# HSD17B11, Hydroxysteroid 17-beta dehydrogenase 11, Chlorocebus sabaeus

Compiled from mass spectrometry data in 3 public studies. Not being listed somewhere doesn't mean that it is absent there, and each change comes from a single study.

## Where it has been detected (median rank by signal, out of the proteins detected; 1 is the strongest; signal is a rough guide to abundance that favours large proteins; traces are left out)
- COS-7 cells | no. 1900 of 7900 (1 study)
- Vero E6 cells (Chlorocebus sabaeus with Severe acute respiratory syndrome coronavirus 2) | no. 2000 of 5300 (2 studies, 1200 to 2800)
- Vero E6 cells | no. 2900 of 6100 (1 study)